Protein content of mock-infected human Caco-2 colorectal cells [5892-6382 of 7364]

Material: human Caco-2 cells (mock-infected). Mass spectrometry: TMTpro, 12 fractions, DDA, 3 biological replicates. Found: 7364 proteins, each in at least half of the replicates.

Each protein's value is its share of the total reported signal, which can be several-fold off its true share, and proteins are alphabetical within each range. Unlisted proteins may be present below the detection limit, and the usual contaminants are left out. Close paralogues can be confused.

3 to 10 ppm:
Alpha-2-macroglobulin-like protein 1 (A2ML1)
Adipose-secreted signaling protein (ADISSP)
Protein argonaute-1 (AGO1)
Dol-P-Man:Man(7)GlcNAc(2)-PP-Dol alpha-1,6-mannosyltransferase (ALG12)
N-acetylglucosamine-6-phosphate deacetylase (AMDHD2)
Ankyrin repeat domain-containing protein 49 (ANKRD49)
Annexin A10 (ANXA10)
AP-3 complex subunit mu-2 (AP3M2)
AP-4 complex subunit mu-1 (AP4M1)
AP-5 complex subunit beta-1 (AP5B1)
AP-5 complex subunit sigma-1 (AP5S1)
Aryl hydrocarbon receptor nuclear translocator (ARNT)
Arrestin-C (ARR3)
Cysteine protease ATG4B (ATG4B)
Phospholipid-transporting ATPase IG (ATP11C)
Plasma membrane calcium-transporting ATPase 2 (ATP2B2)
Potassium-transporting ATPase alpha chain 1 (ATP4A)
Transcription regulator protein BACH1 (BACH1)
Bcl-2 homologous antagonist/killer (BAK1)
Ubiquitin carboxyl-terminal hydrolase BAP1 (BAP1)
Bcl-2-like protein 12 (BCL2L12)
BLOC-1-related complex subunit 5 (BORCS5)
Peregrin (BRPF1)
Uncharacterized protein C11orf52 (C11orf52)
Leydig cell tumor 10 kDa protein homolog (C19orf53)
Uncharacterized protein C1orf122 (C1orf122)
Uncharacterized protein C3orf38 (C3orf38)
Calcium/calmodulin-dependent protein kinase kinase 2 (CAMKK2)
Caspase recruitment domain-containing protein 19 (CARD19)
CD99 antigen (CD99)
M-phase inducer phosphatase 3 (CDC25C)
Cadherin-6 (CDH6)
Cyclin-dependent kinase 13 (CDK13)
Centromere protein S (CENPS)
Centromere protein U (CENPU)
Centrosomal protein of 192 kDa (CEP192)
Chromodomain-helicase-DNA-binding protein 9 (CHD9)
Carbohydrate sulfotransferase 14 (CHST14)
Cytoskeleton-associated protein 2-like (CKAP2L)
Battenin (CLN3)
CKLF-like MARVEL transmembrane domain-containing protein 4 (CMTM4)
Cap-specific mRNA (nucleoside-2'-O-)-methyltransferase 2 (CMTR2)
Protein cereblon (CRBN)
Carboxy-terminal domain RNA polymerase II polypeptide A small phosphatase 1 (CTDSP1)
CUE domain-containing protein 2 (CUEDC2)
Copper homeostasis protein cutC homolog (CUTC)
DCN1-like protein 3 (DCUN1D3)
Diacylglycerol kinase epsilon (DGKE)
Dehydrogenase/reductase SDR family member 2, mitochondrial (DHRS2)
Disco-interacting protein 2 homolog A (DIP2A)
DnaJ homolog subfamily B member 4 (DNAJB4)
Dolichol kinase (DOLK)
Protein dpy-30 homolog (DPY30)
Transcription factor E2F4 (E2F4)
Receptor-binding cancer antigen expressed on SiSo cells (EBAG9)
EF-hand calcium-binding domain-containing protein 14 (EFCAB14)
EF-hand domain-containing protein D1 (EFHD1)
Elongator complex protein 6 (ELP6)
Mitochondrial enolase superfamily member 1 (ENOSF1)
ETS domain-containing transcription factor ERF (ERF)
Fatty acid-binding protein, heart (FABP3)
Protein FAM76A (FAM76A)
F-box only protein 9 (FBXO9)
FYVE, RhoGEF and PH domain-containing protein 3 (FGD3)
FYVE, RhoGEF and PH domain-containing protein 6 (FGD6)
Leucine-rich repeat transmembrane protein FLRT3 (FLRT3)
Fos-related antigen 1 (FOSL1)
Extracellular matrix organizing protein FRAS1 (FRAS1)
Polypeptide N-acetylgalactosaminyltransferase 12 (GALNT12)
Gem-associated protein 2 (GEMIN2)
Guanine nucleotide-binding protein subunit alpha-14 (GNA14)
Guanine nucleotide-binding protein G(z) subunit alpha (GNAZ)
Golgin subfamily A member 1 (GOLGA1)
Heparan-sulfate 6-O-sulfotransferase 2 (HS6ST2)
Inhibitor of growth protein 2 (ING2)
Integrator complex subunit 15 (INTS15)
Influenza virus NS1A-binding protein (IVNS1ABP)
Transcription factor JunD (JUND)
KAT8 regulatory NSL complex subunit 2 (KANSL2)
Histone acetyltransferase KAT2A (KAT2A)
Katanin p80 WD40 repeat-containing subunit B1 (KATNB1)
Kelch repeat and BTB domain-containing protein 4 (KBTBD4)
Intermediate conductance calcium-activated potassium channel protein 4 (KCNN4)
Lysine-specific histone demethylase 2 (KDM1B)
Kinesin-like protein KIF16B (KIF16B)
Kinesin-like protein KIF1C (KIF1C)
Kin of IRRE-like protein 1 (KIRREL1)
Kelch-like protein 22 (KLHL22)
Kynureninase (KYNU)
Protein lin-54 homolog (LIN54)
Serine/threonine-protein kinase LMTK2 (LMTK2)
Leucine-rich repeat and calponin homology domain-containing protein 1 (LRCH1)
DISP complex protein LRCH3 (LRCH3)
Low-density lipoprotein receptor-related protein 6 (LRP6)
MAD2L1-binding protein (MAD2L1BP)
Membrane-associated guanylate kinase, WW and PDZ domain-containing protein 3 (MAGI3)
Alpha-mannosidase 2x (MAN2A2)
MAP7 domain-containing protein 3 (MAP7D3)
Microtubule-associated protein RP/EB family member 3 (MAPRE3)
Magnesium-dependent phosphatase 1 (MDP1)
Mediator of RNA polymerase II transcription subunit 26 (MED26)
Melanotransferrin (MELTF)
Ribosome assembly protein METTL17, mitochondrial (METTL17)
Major facilitator superfamily domain-containing protein 3 (MFSD3)
Beta-1,4-mannosyl-glycoprotein 4-beta-N-acetylglucosaminyltransferase (MGAT3)
Mesoderm induction early response protein 3 (MIER3)
MIT domain-containing protein 1 (MITD1)
Protein AF-10 (MLLT10)
Protein MMS22-like (MMS22L)
Mitochondrial peptide methionine sulfoxide reductase (MSRA)
Transcription termination factor 3, mitochondrial (MTERF3)
Phosphatidylinositol-3,5-bisphosphate 3-phosphatase MTMR14 (MTMR14)
5-taurinomethyluridine-[tRNA] synthase subunit MTO1, mitochondrial (MTO1)
Mitochondrial ubiquitin ligase activator of NFKB 1 (MUL1)
Myosin light chain kinase, smooth muscle (MYLK)
NEDD4-binding protein 2 (N4BP2)
Serine/threonine-protein kinase Nek6 (NEK6)
Non-homologous end-joining factor 1 (NHEJ1)
Ninein (NIN)
NK-tumor recognition protein (NKTR)
Nicotinamide/nicotinic acid mononucleotide adenylyltransferase 1 (NMNAT1)
Glycylpeptide N-tetradecanoyltransferase 2 (NMT2)
Protein NPAT (NPAT)
Nephronectin (NPNT)
E3 SUMO-protein ligase NSE2 (NSMCE2)
7-methylguanosine phosphate-specific 5'-nucleotidase (NT5C3B)
Oxidized low-density lipoprotein receptor 1 (OLR1)
Calcium release-activated calcium channel protein 1 (ORAI1)
Origin recognition complex subunit 1 (ORC1)
ORM1-like protein 2 (ORMDL2)
tRNA N6-adenosine threonylcarbamoyltransferase, mitochondrial (OSGEPL1)
Osteopetrosis-associated transmembrane protein 1 (OSTM1)
OTU domain-containing protein 5 (OTUD5)
Esterase OVCA2 (OVCA2)
Membrane progestin receptor alpha (PAQR7)
Beta-parvin (PARVB)
Pterin-4-alpha-carbinolamine dehydratase 2 (PCBD2)
Proprotein convertase subtilisin/kexin type 6 (PCSK6)
[Pyruvate dehydrogenase (acetyl-transferring)] kinase isozyme 3, mitochondrial (PDK3)
PHD finger protein 20 (PHF20)
Pleckstrin homology-like domain family A member 2 (PHLDA2)
E3 SUMO-protein ligase PIAS4 (PIAS4)
Phosphatidylinositol N-acetylglucosaminyltransferase subunit H (PIGH)
Phosphatidylinositol N-acetylglucosaminyltransferase subunit Q (PIGQ)
Polymeric immunoglobulin receptor (PIGR)
Phosphoinositide 3-kinase adapter protein 1 (PIK3AP1)
Phospholipid phosphatase 3 (PLPP3)
Patatin-like phospholipase domain-containing protein 2 (PNPLA2)
DNA-directed RNA polymerases I and III subunit RPAC2 (POLR1D)
DNA-directed RNA polymerase III subunit RPC5 (POLR3E)
Protein O-linked-mannose beta-1,4-N-acetylglucosaminyltransferase 2 (POMGNT2)
Tyrosine-protein phosphatase non-receptor type 13 (PTPN13)
Ras-related protein Rab-3B (RAB3B)
Rab GTPase-activating protein 1-like (RABGAP1L)
Ras-related C3 botulinum toxin substrate 3 (RAC3)
Cell cycle checkpoint protein RAD1 (RAD1)
Retinoic acid receptor responder protein 1 (RARRES1)
Ras GTPase-activating protein 2 (RASA2)
Arginine-glutamic acid dipeptide repeats protein (RERE)
Ras and Rab interactor 1 (RIN1)
RecQ-mediated genome instability protein 1 (RMI1)
E3 ubiquitin ligase RNF121 (RNF121)
E3 ubiquitin-protein ligase RNF123 (RNF123)
E3 ubiquitin-protein ligase RNF170 (RNF170)
Ribosomal protein S6 kinase beta-2 (RPS6KB2)
Lysine-specific demethylase 9 (RSBN1)
Retrotransposon Gag-like protein 8C (RTL8C)
Reticulon-2 (RTN2)
Runt-related transcription factor 1 (RUNX1)
Stearoyl-CoA desaturase 5 (SCD5)
Protein sidekick-1 (SDK1)
Serine dehydratase-like (SDSL)
Ethanolaminephosphotransferase 1 (SELENOI)
Sentrin-specific protease 7 (SENP7)
Small glutamine-rich tetratricopeptide repeat-containing protein beta (SGTB)
Paired amphipathic helix protein Sin3b (SIN3B)
NAD-dependent protein deacetylase sirtuin-3, mitochondrial (SIRT3)
Natural resistance-associated macrophage protein 2 (SLC11A2)
Monocarboxylate transporter 2 (SLC16A7)
Sodium-dependent phosphate transporter 1 (SLC20A1)
Mitochondrial S-adenosylmethionine carrier protein (SLC25A26)
Solute carrier family 35 member E1 (SLC35E1)
Zinc transporter ZIP11 (SLC39A11)
Choline transporter-like protein 1 (SLC44A1)
Proton-coupled folate transporter (SLC46A1)
Sodium- and chloride-dependent taurine transporter (SLC6A6)
Sodium/hydrogen exchanger 7 (SLC9A7)
Small integral membrane protein 7 (SMIM7)
Histone-lysine N-methyltransferase SMYD3 (SMYD3)
Sorting nexin-24 (SNX24)
Sorting nexin-30 (SNX30)
Sorting nexin-7 (SNX7)
Son of sevenless homolog 1 (SOS1)
Serine palmitoyltransferase 3 (SPTLC3)
Syntaxin-10 (STX10)
Surfeit locus protein 2 (SURF2)
Transcription initiation factor TFIID subunit 1 (TAF1)
Transcription initiation factor TFIID subunit 10 (TAF10)
Transcription initiation factor TFIID subunit 2 (TAF2)
TAF5-like RNA polymerase II p300/CBP-associated factor-associated factor 65 kDa subunit 5L (TAF5L)
TATA box-binding protein-like 1 (TBPL1)
Transcription factor E2-alpha (TCF3)
Transcriptional enhancer factor TEF-3 (TEAD4)
Telomeric repeat-binding factor 1 (TERF1)
Homeobox protein TGIF1 (TGIF1)
Trimethylguanosine synthase (TGS1)
Metalloproteinase inhibitor 2 (TIMP2)
Transmembrane protein 104 (TMEM104)
Transmembrane protein 160 (TMEM160)
Transmembrane protein 179B (TMEM179B)
Transmembrane protein 185B (TMEM185B)
Mechanosensitive cation channel TMEM63B (TMEM63B)
Tumor necrosis factor receptor superfamily member 21 (TNFRSF21)
Non-receptor tyrosine-protein kinase TNK1 (TNK1)
DNA topoisomerase 3-beta-1 (TOP3B)
Transient receptor potential cation channel subfamily M member 4 (TRPM4)
Tetratricopeptide repeat protein 7B (TTC7B)
Speckle targeted PIP5K1A-regulated poly(A) polymerase (TUT1)
Thioredoxin domain-containing protein 16 (TXNDC16)
Ubiquitin-conjugating enzyme E2 B (UBE2B)
Ubiquitin-conjugating enzyme E2 L5 (UBE2L5)
Ubinuclein-2 (UBN2)
Ceramide glucosyltransferase (UGCG)
UDP-glucose:glycoprotein glucosyltransferase 2 (UGGT2)
Up-regulator of cell proliferation (URGCP)
Ubiquitin carboxyl-terminal hydrolase 25 (USP25)
WASH complex subunit 2C (WASHC2C)
Bifunctional 3'-5' exonuclease/ATP-dependent helicase WRN (WRN)
YY1-associated factor 2 (YAF2)
Protein yippee-like 5 (YPEL5)
Zinc finger CCCH domain-containing protein 3 (ZC3H3)
Zinc finger CCHC domain-containing protein 7 (ZCCHC7)
Zinc finger protein 64 (ZFP64)
Pancreatic adenocarcinoma up-regulated factor (ZG16B)
Zinc finger protein 532 (ZNF532)

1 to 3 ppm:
Broad substrate specificity ATP-binding cassette transporter ABCG2 (ABCG2)
Tyrosine-protein kinase ABL1 (ABL1)
Actin-related protein 6 (ACTR6)
Adhesion G protein-coupled receptor L2 (ADGRL2)
Adiponectin receptor protein 1 (ADIPOR1)
RAC-alpha serine/threonine-protein kinase (AKT1)
Activating molecule in BECN1-regulated autophagy protein 1 (AMBRA1)
Angiomotin-like protein 1 (AMOTL1)
Anaphase-promoting complex subunit 16 (ANAPC16)
Ankyrin repeat domain-containing protein 11 (ANKRD11)
Ankyrin repeat domain-containing protein 50 (ANKRD50)
Aminopeptidase N (ANPEP)
Apoptotic protease-activating factor 1 (APAF1)
Amyloid beta precursor protein binding family B member 1 (APBB1)
Rho guanine nucleotide exchange factor 40 (ARHGEF40)
Rho guanine nucleotide exchange factor 6 (ARHGEF6)
Arf-GAP with SH3 domain, ANK repeat and PH domain-containing protein 1 (ASAP1)
Histone chaperone ASF1A (ASF1A)
Phospholipid-transporting ATPase VD (ATP10D)
Beta-1,4-galactosyltransferase 3 (B4GALT3)
BPTF-associated chromatin complex component 1 (BACC1)
B-cell CLL/lymphoma 7 protein family member B (BCL7B)
Carotenoid-cleaving dioxygenase, mitochondrial (BCO2)
Bone morphogenetic protein 7 (BMP7)
Serine/threonine-protein kinase BRSK2 (BRSK2)
Butyrophilin subfamily 2 member A1 (BTN2A1)
Mitotic checkpoint serine/threonine-protein kinase BUB1 (BUB1)
Uncharacterized protein C15orf39 (C15orf39)
Uncharacterized protein C1orf159 (C1orf159)
Phospholipid transfer protein C2CD2L (C2CD2L)
Complement C3 (C3)
Zinc finger protein castor homolog 1 (CASZ1)
Coiled-coil domain-containing protein 120 (CCDC120)
Coiled-coil alpha-helical rod protein 1 (CCHCR1)
Cyclin-L1 (CCNL1)
Centromere protein L (CENPL)
Centromere protein M (CENPM)
Chondroitin sulfate synthase 2 (CHPF)
Chondroitin sulfate glucuronyltransferase (CHPF2)
Claudin-1 (CLDN1)
CCR4-NOT transcription complex subunit 6-like (CNOT6L)
COMM domain-containing protein 3 (COMMD3)
COMM domain-containing protein 8 (COMMD8)
Catechol O-methyltransferase domain-containing protein 1 (COMTD1)
Protein disulfide isomerase CRELD1 (CRELD1)
Cysteine-rich motor neuron 1 protein (CRIM1)
Peroxisomal carnitine O-octanoyltransferase (CROT)
Casein kinase I isoform epsilon (CSNK1E)
Cytoplasmic tRNA 2-thiolation protein 1 (CTU1)
Cytoplasmic FMR1-interacting protein 2 (CYFIP2)
Cytohesin-2 (CYTH2)
DDB1- and CUL4-associated factor 5 (DCAF5)
Dephospho-CoA kinase domain-containing protein (DCAKD)
Discoidin, CUB and LCCL domain-containing protein 1 (DCBLD1)
DNA damage-binding protein 2 (DDB2)
Dehydrogenase/reductase SDR family member 1 (DHRS1)
Dystrophin (DMD)
Diphthine methyl ester synthase (DPH5)
Dystrobrevin beta (DTNB)
Cytoplasmic dynein 2 heavy chain 1 (DYNC2H1)
Dual specificity tyrosine-phosphorylation-regulated kinase 1A (DYRK1A)
Dysferlin (DYSF)
E2F-associated phosphoprotein (EAPP)
Eukaryotic elongation factor 2 kinase (EEF2K)
DNA excision repair protein ERCC-6 (ERCC6)
Serine/threonine-protein kinase/endoribonuclease IRE1 (ERN1)
Fatty-acid amide hydrolase 1 (FAAH)
Protein FAM234A (FAM234A)
Protein FAM83F (FAM83F)
Protein FAM83G (FAM83G)
Fatty acyl-CoA reductase 2 (FAR2)
F-box/LRR-repeat protein 17 (FBXL17)
F-box only protein 44 (FBXO44)
Folliculin-interacting protein 1 (FNIP1)
Folylpolyglutamate synthase, mitochondrial (FPGS)
Tyrosine-protein kinase FRK (FRK)
Guanylate-binding protein 2 (GBP2)
Gem-associated protein 7 (GEMIN7)
RAB6-interacting golgin (GORAB)
Glycerol-3-phosphate acyltransferase 3 (GPAT3)
Glutathione S-transferase C-terminal domain-containing protein (GSTCD)
Glutathione S-transferase Mu 4 (GSTM4)
Gametocyte-specific factor 1 (GTSF1)
3-hydroxyanthranilate 3,4-dioxygenase (HAAO)
Intracellular hyaluronan-binding protein 4 (HABP4)
HAUS augmin-like complex subunit 3 (HAUS3)
HAUS augmin-like complex subunit 8 (HAUS8)
Probable E3 ubiquitin-protein ligase HERC1 (HERC1)
E3 ubiquitin-protein ligase HERC2 (HERC2)
Homocysteine-responsive endoplasmic reticulum-resident ubiquitin-like domain member 1 protein (HERPUD1)
HCLS1-binding protein 3 (HS1BP3)
Checkpoint protein HUS1 (HUS1)
Gamma-interferon-inducible protein 16 (IFI16)
Insulin-like growth factor-binding protein 2 (IGFBP2)
Inositol polyphosphate 1-phosphatase (INPP1)
IQ motif and SEC7 domain-containing protein 1 (IQSEC1)
Integrin beta-1-binding protein 1 (ITGB1BP1)
Inositol-trisphosphate 3-kinase A (ITPKA)
Potassium channel subfamily K member 5 (KCNK5)
BTB/POZ domain-containing protein KCTD14 (KCTD14)
Lysine-specific demethylase 5B (KDM5B)
Kinesin-like protein KIF18B (KIF18B)
Kinesin-like protein KIFC3 (KIFC3)
Krueppel-like factor 16 (KLF16)
Kelch-like protein 42 (KLHL42)
Trans-3-hydroxy-L-proline dehydratase (L3HYPDH)
Lipid droplet assembly factor 1 (LDAF1)
Low density lipoprotein receptor adapter protein 1 (LDLRAP1)
LIM domain-containing protein 1 (LIMD1)
Phosphatidate phosphatase LPIN1 (LPIN1)
LYR motif-containing protein 1 (LYRM1)
Mitochondrial assembly of ribosomal large subunit protein 1 (MALSU1)
Microtubule-associated protein 1B (MAP1B)
Mitogen-activated protein kinase kinase kinase 4 (MAP3K4)
MARVEL domain-containing protein 2 (MARVELD2)
Methionine aminopeptidase 1D, mitochondrial (METAP1D)
Malignant fibrous histiocytoma-amplified sequence 1 (MFHAS1)
Mitoguardin 1 (MIGA1)
Misshapen-like kinase 1 (MINK1)
MAGUK p55 subfamily member 2 (MPP2)
Large ribosomal subunit protein mL52 (MRPL52)
Mitochondrial nucleoid-associated protein 1 (MTNAP1)
Mitochondrial transcription rescue factor 1 (MTRES1)
Myosin-8 (MYH8)
Nuclear receptor coactivator 7 (NCOA7)
NADPH-dependent diflavin oxidoreductase 1 (NDOR1)
Peptide-N(4)-(N-acetyl-beta-glucosaminyl)asparagine amidase (NGLY1)
NHS-like protein 1 (NHSL1)
NF-kappa-B-activating protein (NKAP)
GATOR1 complex protein NPRL3 (NPRL3)
Non-structural maintenance of chromosomes element 4 homolog A (NSMCE4A)
2'-5'-oligoadenylate synthase-like protein (OASL)
Olfactomedin-like protein 3 (OLFML3)
Choline-phosphate cytidylyltransferase B (PCYT1B)
Programmed cell death protein 7 (PDCD7)
High affinity cAMP-specific and IBMX-insensitive 3',5'-cyclic phosphodiesterase 8A (PDE8A)
[Pyruvate dehydrogenase (acetyl-transferring)] kinase isozyme 1, mitochondrial (PDK1)
Probable phosphoglycerate mutase 4 (PGAM4)
Lysine-specific demethylase PHF2 (PHF2)
PHD finger protein 20-like protein 1 (PHF20L1)
E3 SUMO-protein ligase PIAS1 (PIAS1)
GPI ethanolamine phosphate transferase 2, catalytic subunit (PIGG)
Protein PIMREG (PIMREG)
Pituitary homeobox 2 (PITX2)
Polycystin-2 (PKD2)
Membrane-associated tyrosine- and threonine-specific cdc2-inhibitory kinase (PKMYT1)
1-phosphatidylinositol 4,5-bisphosphate phosphodiesterase eta-1 (PLCH1)
Puratrophin-1 (PLEKHG4)
Pleckstrin homology domain-containing family M member 2 (PLEKHM2)
Pleckstrin homology domain-containing family O member 2 (PLEKHO2)
Phospholipid phosphatase 1 (PLPP1)
Plexin-B1 (PLXNB1)
DNA polymerase epsilon subunit 4 (POLE4)
DNA-directed RNA polymerase III subunit RPC6 (POLR3F)
Nuclear envelope pore membrane protein POM 121 (POM121)
5'-AMP-activated protein kinase catalytic subunit alpha-2 (PRKAA2)
cAMP-dependent protein kinase catalytic subunit beta (PRKACB)
Endothelial protein C receptor (PROCR)
Prospero homeobox protein 1 (PROX1)
Pre-mRNA-splicing factor 18 (PRPF18)
Proline-rich protein 15 (PRR15)
Prostamide/prostaglandin F synthase (PRXL2B)
Protein tyrosine phosphatase type IVA 1 (PTP4A1)
Receptor-type tyrosine-protein phosphatase beta (PTPRB)
Coiled-coil domain-containing protein R3HCC1L (R3HCC1L)
R3H domain-containing protein 1 (R3HDM1)
R3H domain-containing protein 4 (R3HDM4)
Ras-related protein Rab-20 (RAB20)
Ras-related C3 botulinum toxin substrate 2 (RAC2)
Ras association domain-containing protein 7 (RASSF7)
RBBP8 N-terminal-like protein (RBBP8NL)
RanBP-type and C3HC4-type zinc finger-containing protein 1 (RBCK1)
Putative ribosome-binding factor A, mitochondrial (RBFA)
Ral guanine nucleotide dissociation stimulator-like 2 (RGL2)
Regulator of G-protein signaling 3 (RGS3)
Rhomboid domain-containing protein 2 (RHBDD2)
Inactive rhomboid protein 2 (RHBDF2)
RILP-like protein 1 (RILPL1)
Ribonuclease P protein subunit p14 (RPP14)
Ribosomal protein S6 kinase alpha-5 (RPS6KA5)
Protein RUFY3 (RUFY3)
Serpin B8 (SERPINB8)
Scm-like with four MBT domains protein 1 (SFMBT1)
Small G protein signaling modulator 3 (SGSM3)
SID1 transmembrane family member 2 (SIDT2)
Serine/threonine-protein kinase SIK2 (SIK2)
SIN3-HDAC complex-associated factor (SINHCAF)
NAD-dependent protein deacetylase sirtuin-7 (SIRT7)
MFS-type transporter SLC18B1 (SLC18B1)
Mitochondrial basic amino acids transporter (SLC25A29)
Solute carrier family 26 member 6 (SLC26A6)
Sodium/myo-inositol cotransporter (SLC5A3)
Solute carrier organic anion transporter family member 4A1 (SLCO4A1)
Sphingomyelin phosphodiesterase 2 (SMPD2)
Gamma-synuclein (SNCG)
Sorting nexin-13 (SNX13)
Nuclear body protein SP140-like protein (SP140L)
Transcription factor Sp4 (SP4)
Spatacsin (SPG11)
Protein phosphatase Slingshot homolog 1 (SSH1)
StAR-related lipid transfer protein 4 (STARD4)
Syntaxin-binding protein 1 (STXBP1)
Synaptotagmin-like protein 1 (SYTL1)
Transcriptional adapter 2-beta (TADA2B)
Transcriptional adapter 3 (TADA3)
Phosphatidate cytidylyltransferase, mitochondrial (TAMM41)
TRAF family member-associated NF-kappa-B activator (TANK)
TBC1 domain family member 12 (TBC1D12)
TBC1 domain family member 24 (TBC1D24)
TBC1 domain family member 2B (TBC1D2B)
Tectonin beta-propeller repeat-containing protein 1 (TECPR1)
Telomerase protein component 1 (TEP1)
Acyl-coenzyme A thioesterase THEM4 (THEM4)
TIMELESS-interacting protein (TIPIN)
TLC domain-containing protein 1 (TLCD1)
Transducin-like enhancer protein 1 (TLE1)
Transmembrane protein 161A (TMEM161A)
Transmembrane protein 168 (TMEM168)
Transmembrane protein 59 (TMEM59)
Transmembrane protease serine 4 (TMPRSS4)
Transmembrane and ubiquitin-like domain-containing protein 2 (TMUB2)
Tumor necrosis factor alpha-induced protein 8 (TNFAIP8)
Taperin (TPRN)
E3 ubiquitin-protein ligase TRAF7 (TRAF7)
Tripartite motif-containing protein 14 (TRIM14)
E3 ubiquitin-protein ligase TRIM32 (TRIM32)
tRNA dimethylallyltransferase (TRIT1)
tRNA methyltransferase 10 homolog A (TRMT10A)
tRNA (adenine(58)-N(1))-methyltransferase, mitochondrial (TRMT61B)
Transient receptor potential cation channel subfamily M member 7 (TRPM7)
tRNA 2'-phosphotransferase 1 (TRPT1)
Pseudouridylate synthase TRUB2, mitochondrial (TRUB2)
Tsukushi (TSKU)
Tetratricopeptide repeat protein 33 (TTC33)
Gamma-tubulin complex component 5 (TUBGCP5)
Tubby-related protein 3 (TULP3)
Terminal uridylyltransferase 4 (TUT4)
Terminal uridylyltransferase 7 (TUT7)
Ubiquitin-associated domain-containing protein 1 (UBAC1)
E3 ubiquitin-protein ligase UBR3 (UBR3)
UL16-binding protein 3 (ULBP3)
Harmonin (USH1C)
Transcription cofactor vestigial-like protein 1 (VGLL1)
Intermembrane lipid transfer protein VPS13A (VPS13A)
Actin-binding protein WASF1 (WASF1)
WD repeat and coiled-coil-containing protein (WDCP)
WD repeat and FYVE domain-containing protein 3 (WDFY3)
Solute carrier family 53 member 1 (XPR1)
Zinc finger and BTB domain-containing protein 10 (ZBTB10)
Transcriptional regulator Kaiso (ZBTB33)
Zinc finger and BTB domain-containing protein 34 (ZBTB34)
Zinc finger C2HC domain-containing protein 1A (ZC2HC1A)
AN1-type zinc finger protein 6 (ZFAND6)
mRNA decay activator protein ZFP36L1 (ZFP36L1)
Zinc finger protein 219 (ZNF219)
Zinc finger HIT domain-containing protein 2 (ZNHIT2)